## CHLRE_03g144847v5 Pyruvate kinase in Chlamydomonas reinhardtii

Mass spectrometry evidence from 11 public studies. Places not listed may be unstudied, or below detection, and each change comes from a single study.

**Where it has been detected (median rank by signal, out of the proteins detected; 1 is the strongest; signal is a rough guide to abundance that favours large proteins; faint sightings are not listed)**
  cultured cells — no. 970 of 2600 (11 studies, middle half 550 to 1400)

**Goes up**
  Chlamydomonas reinhardtii CC-4349 cells grown photoautotrophically; very low CO2 (24 h) vs high CO2, in wild type: 2.1x (n=6)

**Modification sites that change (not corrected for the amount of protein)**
  S114 phosphorylation (CHLRE_03g144847v5): Chlamydomonas reinhardtii cells; PetD ΔN vs wild type: 2.8x higher (n=4)